# CHMP6 (Charged multivesicular body protein 6), Bos taurus [Q148L0]

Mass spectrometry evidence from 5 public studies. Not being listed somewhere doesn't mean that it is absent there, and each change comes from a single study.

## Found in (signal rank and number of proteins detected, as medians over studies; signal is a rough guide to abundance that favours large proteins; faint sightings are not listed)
• kidney [#2500 of 5200 (1 study)]
• myoblasts [#2400 of 4800 (1 study)]

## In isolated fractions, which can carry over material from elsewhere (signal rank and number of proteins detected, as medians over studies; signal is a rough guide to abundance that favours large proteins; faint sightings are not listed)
• rod outer segments, membranes [#300 of 2900 (1 study)]
• seminal plasma, extracellular vesicles [#490 of 1800 (1 study)]

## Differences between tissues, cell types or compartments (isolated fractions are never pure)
• outer cortex region 1 vs outer cortex region 2, in insoluble fraction of lens cortex fiber cells from bovine lenses: 2.1-fold lower (n=4)